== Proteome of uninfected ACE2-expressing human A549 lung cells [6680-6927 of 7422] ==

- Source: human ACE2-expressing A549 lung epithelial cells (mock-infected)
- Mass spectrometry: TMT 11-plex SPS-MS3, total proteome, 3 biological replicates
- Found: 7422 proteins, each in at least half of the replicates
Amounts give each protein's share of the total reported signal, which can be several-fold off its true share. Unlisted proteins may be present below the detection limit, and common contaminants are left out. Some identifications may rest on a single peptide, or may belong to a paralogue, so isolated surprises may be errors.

symbol	accession	protein	amount (ppm)
SMARCD3	Q6STE5	SWI/SNF-related matrix-associated actin-dependent regulator of chromatin subfamily D member 3	4.5
UBE3D	Q7Z6J8	E3 ubiquitin-protein ligase E3D	4.5
ZC3H3	Q8IXZ2	Zinc finger CCCH domain-containing protein 3	4.5
PIGH	Q14442	Phosphatidylinositol N-acetylglucosaminyltransferase subunit H	4.5
MED28	Q9H204	Mediator of RNA polymerase II transcription subunit 28	4.5
SLC41A3	Q96GZ6	Solute carrier family 41 member 3	4.5
PHLDB3	Q6NSJ2	Pleckstrin homology-like domain family B member 3	4.5
PAXIP1	Q6ZW49	PAX-interacting protein 1	4.5
CC2D2A	Q9P2K1	Coiled-coil and C2 domain-containing protein 2A	4.5
NOTCH1	P46531	Neurogenic locus notch homolog protein 1	4.5
CASP10	Q92851	Caspase-10	4.5
SIRT6	Q8N6T7	NAD-dependent protein deacylase sirtuin-6	4.5
SMG7	Q92540	Nonsense-mediated mRNA decay factor SMG7	4.4
IL1RAP	Q9NPH3	Interleukin-1 receptor accessory protein	4.4
FCHSD1	Q86WN1	F-BAR and double SH3 domains protein 1	4.4
IER3IP1	Q9Y5U9	Immediate early response 3-interacting protein 1	4.4
ARHGAP39	Q9C0H5	Rho GTPase-activating protein 39	4.4
FAAH2	Q6GMR7	Fatty-acid amide hydrolase 2	4.4
SYTL4	Q96C24	Synaptotagmin-like protein 4	4.4
MBTPS2	O43462	Membrane-bound transcription factor site-2 protease	4.4
PITPNM2	Q9BZ72	Membrane-associated phosphatidylinositol transfer protein 2	4.4
SLC25A35	Q3KQZ1	Solute carrier family 25 member 35	4.4
OSBPL7	Q9BZF2	Oxysterol-binding protein-related protein 7	4.4
DOP1B	Q9Y3R5	Protein DOP1B	4.4
HSF1	Q00613	Heat shock factor protein 1	4.4
FRK	P42685	Tyrosine-protein kinase FRK	4.4
KDM4A	O75164	Lysine-specific demethylase 4A	4.4
SCAPER	Q9BY12	S phase cyclin A-associated protein in the endoplasmic reticulum	4.4
DDIT4L	Q96D03	DNA damage-inducible transcript 4-like protein	4.3
PPP1R26	Q5T8A7	Protein phosphatase 1 regulatory subunit 26	4.3
SLC5A3	P53794	Sodium/myo-inositol cotransporter	4.3
DIPK2A	Q8NDZ4	Divergent protein kinase domain 2A	4.3
POC1A	Q8NBT0	POC1 centriolar protein homolog A	4.3
MTO1	Q9Y2Z2	5-taurinomethyluridine-[tRNA] synthase subunit MTO1, mitochondrial	4.3
EI24	O14681	Etoposide-induced protein 2.4 homolog	4.3
ACTL8	Q9H568	Actin-like protein 8	4.3
HERC6	Q8IVU3	Probable E3 ubiquitin-protein ligase HERC6	4.3
NAB2	Q15742	NGFI-A-binding protein 2	4.3
KLHL42	Q9P2K6	Kelch-like protein 42	4.3
KLHL10	Q6JEL2	Kelch-like protein 10	4.3
RMDN2	Q96LZ7	Regulator of microtubule dynamics protein 2	4.3
RNF123	Q5XPI4	E3 ubiquitin-protein ligase RNF123	4.3
MBNL2	Q5VZF2	Muscleblind-like protein 2	4.3
PDE1C	Q14123	Dual specificity calcium/calmodulin-dependent 3',5'-cyclic nucleotide phosphodiesterase 1C	4.3
ARAP3	Q8WWN8	Arf-GAP with Rho-GAP domain, ANK repeat and PH domain-containing protein 3	4.3
ATP13A3	Q9H7F0	Polyamine-transporting ATPase 13A3	4.3
SLC39A8	Q9C0K1	Metal cation symporter ZIP8	4.3
VARS2	Q5ST30	Valine--tRNA ligase, mitochondrial	4.3
LZTS2	Q9BRK4	Leucine zipper putative tumor suppressor 2	4.2
RETREG2	Q8NC44	Reticulophagy regulator 2	4.2
IRF9	Q00978	Interferon regulatory factor 9	4.2
ARSB	P15848	Arylsulfatase B	4.2
SHROOM2	Q13796	Protein Shroom2	4.2
CENPX	A8MT69	Centromere protein X	4.2
RTKN	Q9BST9	Rhotekin	4.2
INPP5F	Q9Y2H2	Phosphatidylinositide phosphatase SAC2	4.2
PRICKLE2	Q7Z3G6	Prickle-like protein 2	4.2
TCF7L2	Q9NQB0	Transcription factor 7-like 2	4.2
TAPBPL	Q9BX59	Tapasin-related protein	4.2
PTPMT1	Q8WUK0	Phosphatidylglycerophosphatase and protein-tyrosine phosphatase 1	4.2
DCP2	Q8IU60	m7GpppN-mRNA hydrolase	4.2
TEP1	Q99973	Telomerase protein component 1	4.2
SLC25A44	Q96H78	Solute carrier family 25 member 44	4.2
EOGT	Q5NDL2	EGF domain-specific O-linked N-acetylglucosamine transferase	4.2
PKMYT1	Q99640	Membrane-associated tyrosine- and threonine-specific cdc2-inhibitory kinase	4.2
FREM2	Q5SZK8	FRAS1-related extracellular matrix protein 2	4.1
NCOA6	Q14686	Nuclear receptor coactivator 6	4.1
ARMC9	Q7Z3E5	LisH domain-containing protein ARMC9	4.1
CEBPZOS	A8MTT3	Protein CEBPZOS	4.1
RPIA	P49247	Ribose-5-phosphate isomerase	4.1
C5orf22	Q49AR2	UPF0489 protein C5orf22	4.1
ANKRD46	Q86W74	Ankyrin repeat domain-containing protein 46	4.1
IFT172	Q9UG01	Intraflagellar transport protein 172 homolog	4.1
BICRA	Q9NZM4	BRD4-interacting chromatin-remodeling complex-associated protein	4.1
AP4B1	Q9Y6B7	AP-4 complex subunit beta-1	4.1
C1RL	Q9NZP8	Complement C1r subcomponent-like protein	4.1
ZC3H8	Q8N5P1	Zinc finger CCCH domain-containing protein 8	4.1
CTNNAL1	Q9UBT7	Alpha-catulin	4
NMNAT1	Q9HAN9	Nicotinamide/nicotinic acid mononucleotide adenylyltransferase 1	4
C8orf76	Q96K31	Uncharacterized protein C8orf76	4
C16orf96	A6NNT2	Uncharacterized protein C16orf96	4
SNAPC5	O75971	snRNA-activating protein complex subunit 5	4
FBXO11	Q86XK2	F-box only protein 11	4
XRCC3	O43542	DNA repair protein XRCC3	4
CSF1	P09603	Macrophage colony-stimulating factor 1	4
INO80B	Q9C086	INO80 complex subunit B	4
STARD10	Q9Y365	START domain-containing protein 10	4
ZDHHC18	Q9NUE0	Palmitoyltransferase ZDHHC18	4
LIG4	P49917	DNA ligase 4	4
DTNBP1	Q96EV8	Dysbindin	4
DEF8	Q6ZN54	Differentially expressed in FDCP 8 homolog	4
INTS4	Q96HW7	Integrator complex subunit 4	4
YIF1A	O95070	Protein YIF1A	4
NME4	O00746	Nucleoside diphosphate kinase, mitochondrial	4
DDHD1	Q8NEL9	Phospholipase DDHD1	4
AP5M1	Q9H0R1	AP-5 complex subunit mu-1	4
MAGI3	Q5TCQ9	Membrane-associated guanylate kinase, WW and PDZ domain-containing protein 3	4
NES	P48681	Nestin	4
CRYBG1	Q9Y4K1	Beta/gamma crystallin domain-containing protein 1	3.9
C4orf54	D6RIA3	Uncharacterized protein C4orf54	3.9
RMI2	Q96E14	RecQ-mediated genome instability protein 2	3.9
SELENOO	Q9BVL4	Protein adenylyltransferase SelO, mitochondrial	3.9
ATP11C	Q8NB49	Phospholipid-transporting ATPase IG	3.9
FBXO43	Q4G163	F-box only protein 43	3.9
IFT46	Q9NQC8	Intraflagellar transport protein 46 homolog	3.9
CASP9	P55211	Caspase-9	3.9
ZNF280B	Q86YH2	Zinc finger protein 280B	3.9
CPTP	Q5TA50	Ceramide-1-phosphate transfer protein	3.9
CHPF2	Q9P2E5	Chondroitin sulfate glucuronyltransferase	3.9
FILIP1L	Q4L180	Filamin A-interacting protein 1-like	3.8
NKIRAS1	Q9NYS0	NF-kappa-B inhibitor-interacting Ras-like protein 1	3.8
PTAR1	Q7Z6K3	Protein prenyltransferase alpha subunit repeat-containing protein 1	3.8
FAM171A1	Q5VUB5	Protein FAM171A1	3.8
UBXN8	O00124	UBX domain-containing protein 8	3.8
WASF1	Q92558	Actin-binding protein WASF1	3.8
LMAN2L	Q9H0V9	VIP36-like protein	3.8
PRDM2	Q13029	PR domain zinc finger protein 2	3.8
MT-ND5	P03915	NADH-ubiquinone oxidoreductase chain 5	3.8
TK2	O00142	Thymidine kinase 2, mitochondrial	3.8
DNA2	P51530	DNA replication ATP-dependent helicase/nuclease DNA2	3.8
ALKBH4	Q9NXW9	Alpha-ketoglutarate-dependent dioxygenase alkB homolog 4	3.8
PDK3	Q15120	[Pyruvate dehydrogenase (acetyl-transferring)] kinase isozyme 3, mitochondrial	3.8
TMEM248	Q9NWD8	Transmembrane protein 248	3.8
SP4	Q02446	Transcription factor Sp4	3.8
CLCN2	P51788	Chloride channel protein 2	3.8
SMOX	Q9NWM0	Spermine oxidase	3.8
SLC49A4	Q96SL1	Solute carrier family 49 member 4	3.8
NRDE2	Q9H7Z3	Nuclear exosome regulator NRDE2	3.8
SGMS1	Q86VZ5	Phosphatidylcholine:ceramide cholinephosphotransferase 1	3.8
MAEA	Q7L5Y9	E3 ubiquitin-protein transferase MAEA	3.7
GUF1	Q8N442	Translation factor GUF1, mitochondrial	3.7
CEPT1	Q9Y6K0	Choline/ethanolaminephosphotransferase 1	3.7
CPNE4	Q96A23	Copine-4	3.7
TUBGCP6	Q96RT7	Gamma-tubulin complex component 6	3.7
LPIN3	Q9BQK8	Phosphatidate phosphatase LPIN3	3.7
CFAP58	Q5T655	Cilia- and flagella-associated protein 58	3.7
RECQL4	O94761	ATP-dependent DNA helicase Q4	3.7
IRF5	Q13568	Interferon regulatory factor 5	3.7
CEBPD	P49716	CCAAT/enhancer-binding protein delta	3.7
KLHL22	Q53GT1	Kelch-like protein 22	3.7
ACTR8	Q9H981	Actin-related protein 8	3.7
MEX3D	Q86XN8	RNA-binding protein MEX3D	3.6
WDR19	Q8NEZ3	WD repeat-containing protein 19	3.6
ZNF195	O14628	Zinc finger protein 195	3.6
TFAP4	Q01664	Transcription factor AP-4	3.6
GARRE1	O15063	Granule associated Rac and RHOG effector protein 1	3.6
RGL2	O15211	Ral guanine nucleotide dissociation stimulator-like 2	3.6
NRM	Q8IXM6	Nurim	3.6
ICA1	Q05084	Islet cell autoantigen 1	3.6
RFFL	Q8WZ73	E3 ubiquitin-protein ligase rififylin	3.5
XPA	P23025	DNA repair protein complementing XP-A cells	3.5
UCK1	Q9HA47	Uridine-cytidine kinase 1	3.5
FASTKD1	Q53R41	FAST kinase domain-containing protein 1, mitochondrial	3.5
PRDM10	Q9NQV6	PR domain zinc finger protein 10	3.5
FKBPL	Q9UIM3	FK506-binding protein-like	3.5
TTC9	Q92623	Tetratricopeptide repeat protein 9A	3.5
POLI	Q9UNA4	DNA polymerase iota	3.5
PTK7	Q13308	Inactive tyrosine-protein kinase 7	3.5
DLG3	Q92796	Disks large homolog 3	3.5
PLA2G15	Q8NCC3	Lysosomal phospholipase A and acyltransferase	3.5
SH2B1	Q9NRF2	SH2B adapter protein 1	3.5
CCDC102A	Q96A19	Coiled-coil domain-containing protein 102A	3.5
UQCR11	O14957	Cytochrome b-c1 complex subunit 10	3.5
VASN	Q6EMK4	Vasorin	3.4
USP33	Q8TEY7	Ubiquitin carboxyl-terminal hydrolase 33	3.4
FSTL1	Q12841	Follistatin-related protein 1	3.4
SYS1	Q8N2H4	Protein SYS1 homolog	3.4
HAUS5	O94927	HAUS augmin-like complex subunit 5	3.4
TTL	Q8NG68	Tubulin--tyrosine ligase	3.4
PPP2R3A	Q06190	Serine/threonine-protein phosphatase 2A regulatory subunit B'' subunit alpha	3.4
JAG1	P78504	Protein jagged-1	3.4
SLC39A1	Q9NY26	Zinc transporter ZIP1	3.4
TXNDC15	Q96J42	Thioredoxin domain-containing protein 15	3.4
RPP21	Q9H633	Ribonuclease P protein subunit p21	3.4
FAM8A1	Q9UBU6	Protein FAM8A1	3.4
FCSK	Q8N0W3	L-fucose kinase	3.4
ANKRD11	Q6UB99	Ankyrin repeat domain-containing protein 11	3.4
SENP6	Q9GZR1	Sentrin-specific protease 6	3.4
ARLN	Q8WVX3	Sarcoplasmic/endoplasmic reticulum calcium ATPase regulator ARLN	3.4
MANBA	O00462	Beta-mannosidase	3.4
ID1	P41134	DNA-binding protein inhibitor ID-1	3.4
ALKBH1	Q13686	Nucleic acid dioxygenase ALKBH1	3.4
SEPTIN5	Q99719	Septin-5	3.3
REPS2	Q8NFH8	RalBP1-associated Eps domain-containing protein 2	3.3
CEP83	Q9Y592	Centrosomal protein of 83 kDa	3.3
SLC41A2	Q96JW4	Solute carrier family 41 member 2	3.3
SPINDOC	Q9BUA3	Spindlin interactor and repressor of chromatin-binding protein	3.3
LYSMD1	Q96S90	LysM and putative peptidoglycan-binding domain-containing protein 1	3.3
RBL1	P28749	Retinoblastoma-like protein 1	3.3
SYNC	Q9H7C4	Syncoilin	3.3
SLITRK6	Q9H5Y7	SLIT and NTRK-like protein 6	3.3
CMSS1	Q9BQ75	Protein CMSS1	3.3
MAD2L1BP	Q15013	MAD2L1-binding protein	3.3
DDR1	Q08345	Epithelial discoidin domain-containing receptor 1	3.3
PLEKHA2	Q9HB19	Pleckstrin homology domain-containing family A member 2	3.3
TAPT1	Q6NXT6	Transmembrane anterior posterior transformation protein 1 homolog	3.3
PLCE1	Q9P212	1-phosphatidylinositol 4,5-bisphosphate phosphodiesterase epsilon-1	3.3
SC5D	O75845	Lathosterol oxidase	3.3
BIRC5	O15392	Baculoviral IAP repeat-containing protein 5	3.2
IFITM3	Q01628	Interferon-induced transmembrane protein 3	3.2
GTF2A1	P52655	Transcription initiation factor IIA subunit 1	3.2
LZTR1	Q8N653	Leucine-zipper-like transcriptional regulator 1	3.2
SENP8	Q96LD8	Sentrin-specific protease 8	3.2
FAM167A	Q96KS9	Protein FAM167A	3.2
ZBTB38	Q8NAP3	Zinc finger and BTB domain-containing protein 38	3.2
SHB	Q15464	SH2 domain-containing adapter protein B	3.2
TTC23	Q5W5X9	Tetratricopeptide repeat protein 23	3.2
LMTK2	Q8IWU2	Serine/threonine-protein kinase LMTK2	3.2
SEMA3A	Q14563	Semaphorin-3A	3.2
SAV1	Q9H4B6	Protein salvador homolog 1	3.2
PTTG1	O95997	Securin	3.2
LIMD2	Q9BT23	LIM domain-containing protein 2	3.2
TAF2	Q6P1X5	Transcription initiation factor TFIID subunit 2	3.2
PGS1	Q32NB8	CDP-diacylglycerol--glycerol-3-phosphate 3-phosphatidyltransferase, mitochondrial	3.2
RBPJ	Q06330	Recombining binding protein suppressor of hairless	3.2
PANK3	Q9H999	Pantothenate kinase 3	3.2
ASXL2	Q76L83	Putative Polycomb group protein ASXL2	3.2
SHROOM4	Q9ULL8	Protein Shroom4	3.1
FZD2	Q14332	Frizzled-2	3.1
CCDC82	Q8N4S0	Coiled-coil domain-containing protein 82	3.1
KCTD18	Q6PI47	BTB/POZ domain-containing protein KCTD18	3.1
ALKBH8	Q96BT7	tRNA (carboxymethyluridine(34)-5-O)-methyltransferase ALKBH8	3.1
CNEP1R1	Q8N9A8	Nuclear envelope phosphatase-regulatory subunit 1	3.1
NPAT	Q14207	Protein NPAT	3.1
SH3BGRL2	Q9UJC5	SH3 domain-binding glutamic acid-rich-like protein 2	3.1
SLC4A4	Q9Y6R1	Electrogenic sodium bicarbonate cotransporter 1	3.1
PDXP	Q96GD0	Chronophin	3.1
CLASRP	Q8N2M8	CLK4-associating serine/arginine rich protein	3.1
SMYD4	Q8IYR2	Protein-lysine N-methyltransferase SMYD4	3.1
ITPRIPL2	Q3MIP1	Inositol 1,4,5-trisphosphate receptor-interacting protein-like 2	3.1
PIGQ	Q9BRB3	Phosphatidylinositol N-acetylglucosaminyltransferase subunit Q	3.1
ZNF208	O43345	Zinc finger protein 208	3.1
ZNF574	Q6ZN55	Zinc finger protein 574	3.1
CLCN5	P51795	H(+)/Cl(-) exchange transporter 5	3.1
YBX2	Q9Y2T7	Y-box-binding protein 2	3
GPR179	Q6PRD1	Probable G-protein coupled receptor 179	3
RBM38	Q9H0Z9	RNA-binding protein 38	3
FAM210B	Q96KR6	Protein FAM210B, mitochondrial	3
CCNT2	O60583	Cyclin-T2	3
PRRG1	O14668	Transmembrane gamma-carboxyglutamic acid protein 1	3
TRMT11	Q7Z4G4	tRNA (guanine(10)-N(2))-methyltransferase TRMT11	3
GLUD2	P49448	Glutamate dehydrogenase 2, mitochondrial	3
PRUNE2	Q8WUY3	Protein prune homolog 2	3
SLITRK5	O94991	SLIT and NTRK-like protein 5	3
SLC1A3	P43003	Excitatory amino acid transporter 1	3
SLC52A2	Q9HAB3	Solute carrier family 52, riboflavin transporter, member 2	3
TRIM27	P14373	Zinc finger protein RFP	3
CDKN1A	P38936	Cyclin-dependent kinase inhibitor 1	3